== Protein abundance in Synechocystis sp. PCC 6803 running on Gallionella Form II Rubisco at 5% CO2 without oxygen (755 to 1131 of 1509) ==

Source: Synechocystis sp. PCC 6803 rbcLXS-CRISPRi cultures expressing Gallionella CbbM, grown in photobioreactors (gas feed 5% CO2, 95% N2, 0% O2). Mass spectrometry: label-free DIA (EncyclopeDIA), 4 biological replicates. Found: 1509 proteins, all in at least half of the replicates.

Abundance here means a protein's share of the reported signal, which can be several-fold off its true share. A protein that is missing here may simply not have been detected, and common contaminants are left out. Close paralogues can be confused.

Rank	Gene	Protein	Abundance (ppm)
755	ndh	NADH dehydrogenase	70
756	dapB	4-hydroxy-tetrahydrodipicolinate reductase	69
757	slr1590	Slr1590 protein	69
758	purQ	Phosphoribosylformylglycinamidine synthase subunit PurQ	68
759	sll1239	Sll1239 protein	68
760	sll0162	Sll0162 protein	67
761	slr0445	Slr0445 protein	67
762	slr1573	Purine nucleoside phosphorylase slr1573	67
763	secD	Protein translocase subunit SecD	67
764	phaA	Acetyl-CoA acetyltransferase	67
765	slr0596	Creatinine amidohydrolase	66
766	pilJ	PilJ protein	66
767	crtO	Pyridine nucleotide-disulfide oxidoreductase domain-containing protein 2	66
768	rfbE	Perosamine synthetase	66
769	ssl0564	Response regulator like protein	66
770	glnN	Glutamate--ammonia ligase	66
771	slr1276	Slr1276 protein	66
772	slr0602	Slr0602 protein	66
773	rnz	Ribonuclease Z	65
774	slr0677	Putative biopolymer transport protein ExbB-like 2	65
775	pilT	Twitching mobility protein	65
776	slr0006	L-threonylcarbamoyladenylate synthase	65
777	pds	Phytoene dehydrogenase	65
778	futA1	Iron uptake protein A1	65
779	proA2	Gamma-glutamyl phosphate reductase 2	64
780	sll1233	Sll1233 protein	64
781	hisI	Histidine biosynthesis bifunctional protein HisIE	63
782	sll1483	Protein sll1483	63
783	sll1640	Sll1640 protein	63
784	ssl6023	Ssl6023 protein	62
785	sll0816	Uncharacterized oxidoreductase sll0816	62
786	minE	Putative cell division topological specificity factor	62
787	smpB	SsrA-binding protein	62
788	slr7012	Slr7012 protein	62
789	sll1292	CheY subfamily	62
790	purM	Phosphoribosylformylglycinamidine cyclo-ligase	62
791	queA	S-adenosylmethionine:tRNA ribosyltransferase-isomerase	61
792	fabG	3-oxoacyl-[acyl-carrier-protein] reductase	61
793	yidC	Membrane protein insertase YidC	61
794	slr0697	Slr0697 protein	61
795	sll1530	Sll1530 protein	61
796	dfa4	Putative diflavin flavoprotein A 4	60
797	slr0878	Slr0878 protein	60
798	sll1036	Sll1036 protein	60
799	ycf39	Photosystem II assembly factor Ycf39	60
800	deoC	Deoxyribose-phosphate aldolase	59
801	slr0937	Slr0937 protein	59
802	nnr	Bifunctional NAD(P)H-hydrate repair enzyme Nnr	59
803	sll1537	Sll1537 protein	59
804	slr1648	Slr1648 protein	59
805	sll0596	Sll0596 protein	59
806	sll0394	Sll0394 protein	59
807	slr1982	CheY subfamily	59
808	apt	Adenine phosphoribosyltransferase	59
809	slr8030	Slr8030 protein	58
810	sll1961	Sll1961 protein	58
811	nrtC	Nitrate import ATP-binding protein NrtC	58
812	rpsF	Small ribosomal subunit protein bS6	57
813	ssr2047	Ssr2047 protein	57
814	ndhM	NAD(P)H-quinone oxidoreductase subunit M	57
815	slr0250	Slr0250 protein	57
816	slr1218	Slr1218 protein	57
817	trpC	Indole-3-glycerol phosphate synthase	57
818	sll5075	Sll5075 protein	56
819	sll0743	Sll0743 protein	56
820	rnd	Ribonuclease D	56
821	dnaN	Beta sliding clamp	56
822	slr0333	Slr0333 protein	56
823	livG	High-affinity branched-chain amino acid transport ATP-binding protein	55
824	opcA	Putative OxPP cycle protein OpcA	55
825	sll1466	Sll1466 protein	55
826	slr0989	Probable transcriptional regulatory protein slr0989	55
827	slr1609	Long-chain-fatty-acid CoA ligase	54
828	slr0734	Slr0734 protein	54
829	rpsN	Small ribosomal subunit protein uS14	54
830	slr2018	Slr2018 protein	53
831	sfsA	Sugar fermentation stimulation protein homolog	53
832	ppc	Phosphoenolpyruvate carboxylase	53
833	ispH	4-hydroxy-3-methylbut-2-enyl diphosphate reductase	53
834	sll1913	Sll1913 protein	53
835	slr1541	Slr1541 protein	52
836	slr0695	Slr0695 protein	52
837	slr1507	Slr1507 protein	52
838	slr0907	Slr0907 protein	52
839	putA	L-glutamate gamma-semialdehyde dehydrogenase	52
840	frp	Fluorescence recovery protein	52
841	sll1371	Catabolite gene activator protein	52
842	raf1	RuBisCO accumulation factor 1	51
843	ssr3532	Ssr3532 protein	51
844	slr1926	Slr1926 protein	51
845	slr7073	Slr7073 protein	51
846	phoA	Alkaline phosphatase	51
847	rimO	Ribosomal protein uS12 methylthiotransferase RimO	51
848	rbcR	Rubisco operon transcriptional regulator	51
849	comB	Probable 2-phosphosulfolactate phosphatase	51
850	sll1652	Sll1652 protein	50
851	cbiH	Precorrin methylase	50
852	hoxU	Hydrogenase subunit	50
853	ccmP	Carboxysome shell protein CcmP	50
854	hom	Homoserine dehydrogenase	50
855	slr0369	Cation or drug efflux system protein	50
856	mrp	Iron-sulfur cluster carrier protein	50
857	ccmO	Carboxysome assembly protein CcmO	50
858	ftsY	Signal recognition particle receptor FtsY	49
859	gspE	General secretion pathway protein E	49
860	hisZ	ATP phosphoribosyltransferase regulatory subunit	49
861	slr0651	Slr0651 protein	49
862	sll1568	Fibrillin	49
863	dxs	1-deoxy-D-xylulose-5-phosphate synthase	49
864	gloB	Hydroxyacylglutathione hydrolase	48
865	sll1459	Putative 5'-nucleotidase alr3139	48
866	slr1732	Slr1732 protein	48
867	sll0577	Sll0577 protein	48
868	ymxG	Processing protease	48
869	glnH/glnP	Glutamine-binding periplasmic protein/glutamine transport system permease protein	48
870	slr0147	Slr0147 protein	48
871	slr1103	Slr1103 protein	47
872	slr0338	Slr0338 protein	47
873	mcpA	Methyl-accepting chemotaxis protein	47
874	rfbW	Mannosyl transferase	47
875	phb	Prohibitin	47
876	sll1967	Uncharacterized RNA methyltransferase sll1967	47
877	panB	3-methyl-2-oxobutanoate hydroxymethyltransferase	46
878	pyrD	Dihydroorotate dehydrogenase (quinone)	46
879	slr0535	Serine proteinase	46
880	sll0936	Uncharacterized protein sll0936	46
881	slr0689	Slr0689 protein	46
882	slr1924	D-alanyl-D-alanine carboxypeptidase	46
883	sll1222	Sll1222 protein	45
884	slr1236	Slr1236 protein	45
885	plsX	Phosphate acyltransferase	45
886	pyrH	Uridylate kinase	45
887	psb34	Photosystem II assembly protein Psb34	45
888	slr1342	Slr1342 protein	45
889	flpA	Protein FLAP1 homolog A	44
890	sll0456	Sll0456 protein	44
891	sll1142	Sll1142 protein	44
892	sll1049	Sll1049 protein	44
893	glmU	Bifunctional protein GlmU	44
894	def	Peptide deformylase	43
895	sll1949	Sll1949 protein	43
896	tyrA	Prephenate dehydrogenase	43
897	purE	N5-carboxyaminoimidazole ribonucleotide mutase	42
898	hisF	Imidazole glycerol phosphate synthase subunit HisF	42
899	slr1287	Slr1287 protein	41
900	sll1109	Sll1109 protein	41
901	recA	Protein RecA	41
902	ssr1114	Ssr1114 protein	41
903	slr0575	Thylakoid membrane protein slr0575	41
904	slr0680	Slr0680 protein	40
905	sll5033	Sll5033 protein	40
906	slr0609	47 kD protein	40
907	ycf4	Photosystem I assembly protein Ycf4	40
908	dnaJ1	Chaperone protein DnaJ 1	40
909	slr0401	Spermidine/putrescine-binding periplasmic protein	40
910	ssl0483	Ssl0483 protein	39
911	sll1892	Sll1892 protein	39
912	btpA	Photosystem I biogenesis protein BtpA	39
913	narB	Nitrate reductase	39
914	ycf40	Ycf40 protein	38
915	htrA	Putative serine protease HtrA	38
916	txlA	Thiol:disulfide interchange protein TxlA homolog	38
917	argS	Arginine--tRNA ligase	38
918	slr0039	Uncharacterized protein slr0039	38
919	pacS	Probable copper-transporting ATPase PacS	38
920	sll1276	ABC transporter	37
921	bchB	Protochlorophillide reductase 57 kD subunit	37
922	prs	Ribose-phosphate pyrophosphokinase	37
923	sll0497	Sll0497 protein	37
924	slr0650	Slr0650 protein	37
925	alaS	Alanine--tRNA ligase	36
926	sll0007	Sll0007 protein	36
927	sll0335	Uncharacterized protein sll0335	36
928	srrA	SrrA	35
929	sll0921	NarL subfamily	35
930	sll1757	Sll1757 protein	35
931	sll7090	Uncharacterized protein	35
932	hdrB	Heterodisulfide reductase subunit B	35
933	gyrB	DNA gyrase subunit B	35
934	rfbJ	RfbJ protein	35
935	ssr1951	Ssr1951 protein	35
936	slr7061	CRISPR-associated protein TM1812	35
937	fni	Isopentenyl-diphosphate delta-isomerase	35
938	ubiX	Flavin prenyltransferase UbiX	35
939	slr0909	Slr0909 protein	35
940	slr1042	CheY subfamily	35
941	sll6093	ParA family chromosome partitioning protein	35
942	phaC	Poly(3-hydroxyalkanoate) polymerase subunit PhaC	35
943	slr1535	Slr1535 protein	34
944	sll6036	ParA family chromosome partitioning protein	34
945	chlH	magnesium chelatase	34
946	slr2000	Slr2000 protein	34
947	pyrB	Aspartate carbamoyltransferase catalytic subunit	34
948	sll0043	histidine kinase	34
949	leuA	2-isopropylmalate synthase	33
950	purU	Formyltetrahydrofolate deformylase	33
951	adk2	Adenylate kinase 2	33
952	slr1565	Uncharacterized protein slr1565	33
953	slr1343	Slr1343 protein	32
954	sll2002	Sll2002 protein	32
955	slr0398	Slr0398 protein	32
956	slr1826	Slr1826 protein	32
957	ssl7004	Ssl7004 protein	32
958	sll1456	Sll1456 protein	32
959	sll0470	Sll0470 protein	32
960	sll1054	Sll1054 protein	32
961	prmA	Ribosomal protein L11 methyltransferase	32
962	sll0188	Sll0188 protein	32
963	nhaS1	Low-affinity Na(+)/H(+) antiporter NhaS1	32
964	kaiB3	Circadian clock protein KaiB3	31
965	kaiC3	Circadian clock protein KaiC3	31
966	ssl1707	Ssl1707 protein	31
967	gumB	GumB protein	31
968	purK	N5-carboxyaminoimidazole ribonucleotide synthase	31
969	icfA	carbonic anhydrase	31
970	ndbB	Demethylphylloquinone reductase NdbB	31
971	cpcE	Phycocyanobilin lyase subunit alpha	30
972	slr2070	Slr2070 protein	30
973	gpsA	Glycerol-3-phosphate dehydrogenase [NAD(P)+]	30
974	lpxB	Lipid-A-disaccharide synthase	30
975	sll1495	Sll1495 protein	30
976	trpG	Anthranilate synthase component II	30
977	queF	NADPH-dependent 7-cyano-7-deazaguanine reductase	30
978	sll1882	Sll1882 protein	30
979	nlpD	Lipoprotein NlpD	29
980	sll0638	Sll0638 protein	29
981	ssr3000	Ssr3000 protein	29
982	suhB	Inositol-1-monophosphatase	29
983	slr0637	Slr0637 protein	29
984	sll0602	Sll0602 protein	29
985	slr1411	Putative nickel insertion protein	29
986	metH	Methionine synthase	28
987	hlyB	HlyB family	28
988	ssr2201	Ssr2201 protein	28
989	mtnA	Methylthioribose-1-phosphate isomerase	28
990	fur	Ferric uptake regulation protein	28
991	ssr1258	UPF0150 protein ssr1258	28
992	slr2123	D-isomer specific 2-hydroxyacid dehydrogenase family	28
993	slr1949	Thylakoid membrane protein slr1949	28
994	slr1261	Uncharacterized protein slr1261	28
995	sll0783	Sll0783 protein	27
996	sll6055	Sll6055 protein	27
997	slr0731	Slr0731 protein	27
998	nplT	Neopullulanase	27
999	sll0321	Sll0321 protein	27
1000	sll1862	Sll1862 protein	27
1001	slr0912	Slr0912 protein	27
1002	slr2015	Slr2015 protein	27
1003	slr1353	Uncharacterized protein slr1353	27
1004	sll0148	Sll0148 protein	27
1005	acsF2	Magnesium-protoporphyrin IX monomethyl ester [oxidative] cyclase 2	27
1006	ssr1765	UPF0150 protein ssr1765	27
1007	pyrR	Bifunctional protein PyrR	26
1008	slr1968	Slr1968 protein	26
1009	ssl1792	Ssl1792 protein	26
1010	ycf45	Ycf45 protein	26
1011	slr1043	Slr1043 protein	26
1012	slr0315	Slr0315 protein	26
1013	slr0243	Slr0243 protein	26
1014	slr0992	Putative tRNA (cytidine(34)-2'-O)-methyltransferase	26
1015	sll0833	OppC in a binding protein-dependent transport system	25
1016	sll1528	Sll1528 protein	25
1017	arsC	Glutaredoxin arsenate reductase	25
1018	ssl3829	Ssl3829 protein	25
1019	slr1659	Slr1659 protein	25
1020	sll1770	Uncharacterized protein sll1770	24
1021	ctaC	Cytochrome c oxidase subunit 2	24
1022	slr0503	Ycf66-like protein	24
1023	sll1071	Sll1071 protein	24
1024	mdh	Malate dehydrogenase	24
1025	ssl1533	Ssl1533 protein	24
1026	pyrF	Orotidine 5'-phosphate decarboxylase	24
1027	rfbM	mannose-1-phosphate guanylyltransferase	24
1028	cobW	CobW protein	24
1029	glpD	Glycerol-3-phosphate dehydrogenase	24
1030	bioD	ATP-dependent dethiobiotin synthetase BioD	24
1031	sll0630	Sll0630 protein	24
1032	petJ	Cytochrome c6	24
1033	rbpA	Putative RNA-binding protein RbpA	24
1034	slr0740	Slr0740 protein	24
1035	rfbF	Alpha-D-glucose-1-phosphate cytidylyltransferase	23
1036	sll1004	Sll1004 protein	23
1037	slr0615	ABC transporter	23
1038	gmhA	Phosphoheptose isomerase	23
1039	slt	Soluble lytic transglycosylase	23
1040	slr0580	Slr0580 protein	23
1041	secE	Protein translocase subunit SecE	23
1042	sll0625	Sll0625 protein	23
1043	cpcT	Chromophore lyase CpcT/CpeT	23
1044	dnaJ2	Chaperone protein DnaJ 2	22
1045	arsI2/arsI1	Arsenate reductase ArsI2	22
1046	gcvT	Aminomethyltransferase	22
1047	hemH	Ferrochelatase	22
1048	slr1537	Slr1537 protein	22
1049	lepA	Elongation factor 4	22
1050	sll1951	S-layer protein	22
1051	tyrS	Tyrosine--tRNA ligase	22
1052	dacB	Penicillin-binding protein 4	21
1053	ligA	DNA ligase	21
1054	sll7086	Uncharacterized protein	21
1055	sll1461	Sll1461 protein	21
1056	dctP	C4-dicarboxylase binding protein	21
1057	slr0151	Slr0151 protein	21
1058	ribC	Riboflavin synthase	21
1059	glcD	Glycolate oxidase subunit GlcD	21
1060	sll0912	ABC transporter	21
1061	slr0948	Slr0948 protein	21
1062	slr1470	Slr1470 protein	21
1063	bioB	Biotin synthase	21
1064	ssr6048	Ssr6048 protein	21
1065	sll1178	Uncharacterized protein sll1178	20
1066	accC	Biotin carboxylase	20
1067	slr1076	Slr1076 protein	20
1068	ccaA	Carbonic anhydrase	20
1069	secY	Protein translocase subunit SecY	20
1070	ssr2317	Ssr2317 protein	20
1071	slr0149	Slr0149 protein	20
1072	sll0654	Alkaline phosphatase	19
1073	sll0740	Sll0740 protein	19
1074	slr1376	Slr1376 protein	19
1075	pyrE	Orotate phosphoribosyltransferase	19
1076	livF	High-affinity branched-chain amino acid transport ATP-binding protein BraG	19
1077	slr0583	Slr0583 protein	19
1078	sll5079	Sll5079 protein	19
1079	mnmA	tRNA-specific 2-thiouridylase MnmA	19
1080	cysQ	inositol-phosphate phosphatase	19
1081	slr2105	Slr2105 protein	19
1082	ycf35	Ycf35	19
1083	purT	Formate-dependent phosphoribosylglycinamide formyltransferase	18
1084	rfbA	Glucose-1-phosphate thymidylyltransferase	18
1085	sll0100	Probable hydrolase sll0100	18
1086	pfkA1	ATP-dependent 6-phosphofructokinase 1	18
1087	hhoB	Putative serine protease HhoB	18
1088	ssr1600	Ssr1600 protein	18
1089	crhR	RNA helicase CrhR	18
1090	slr1617	Slr1617 protein	18
1091	trmFO	Methylenetetrahydrofolate--tRNA-(uracil-5-)-methyltransferase TrmFO	18
1092	slr1612	Slr1612 protein	18
1093	sll1220	Potential NAD-reducing hydrogenase subunit	18
1094	slr1856	Anti-sigma factor antagonist	18
1095	sll1886	Sll1886 protein	18
1096	pilC	Pilin biogenesis protein	18
1097	sll1541	Apocarotenoid-15,15'-oxygenase	17
1098	gltA	Citrate synthase	17
1099	ponA	Penicillin-binding protein 1A	17
1100	slr0842	Slr0842 protein	17
1101	slr1577	Slr1577 protein	17
1102	sll0909	Sll0909 protein	17
1103	slr6056	Slr6056 protein	17
1104	sll1258	Sll1258 protein	17
1105	clpX	ATP-dependent Clp protease ATP-binding subunit ClpX	16
1106	slr0468	Slr0468 protein	16
1107	slr1670	Slr1670 protein	16
1108	hisG	ATP phosphoribosyltransferase	16
1109	sll0749	Sll0749 protein	16
1110	slr0459	Slr0459 protein	16
1111	cbiF	Precorrin methylase	16
1112	slr2141	Methylenetetrahydrofolate reductase	16
1113	mscL	Large-conductance mechanosensitive channel	16
1114	ank	Erythroid ankyrin	16
1115	moxR	MoxR protein	16
1116	sll1400	Sll1400 protein	16
1117	slr5022	Slr5022 protein	15
1118	ycf37	Ycf37 gene product	15
1119	dnaE-N	DNA polymerase III subunit alpha	15
1120	sll1252	Sll1252 protein	15
1121	thiE	Thiamine-phosphate synthase	15
1122	sll0175	Putative ORF1	15
1123	sll0911	Sll0911 protein	15
1124	sll1384	Sll1384 protein	15
1125	slr1275	Slr1275 protein	15
1126	ssl2009	Thylakoid membrane protein ssl2009	15
1127	slr1895	Slr1895 protein	15
1128	slr1362	Slr1362 protein	14
1129	pstB1	Phosphate import ATP-binding protein PstB 1	14
1130	adhA	Aldehyde reductase AdhA	14
1131	slr0971	Slr0971 protein	14